# Drosophila melanogaster NADPH-dependent diflavin oxidoreductase 1 (Dmel\CG13667)

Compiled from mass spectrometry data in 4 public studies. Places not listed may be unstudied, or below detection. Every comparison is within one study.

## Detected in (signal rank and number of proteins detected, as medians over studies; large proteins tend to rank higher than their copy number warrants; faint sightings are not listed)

* testis  no. 1700 of 5700 (1 study)
* prepupa  no. 2400 of 6900 (1 study)

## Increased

* P. entomophila infection (16 h) vs uninfected [dissected guts of adult female Drosophila melanogaster]: 1.7× (n=5)
* heterozygous dilp1 mutation vs mtDNA mutator alone [whole third instar Drosophila melanogaster larvae]: 1.6× (n=4)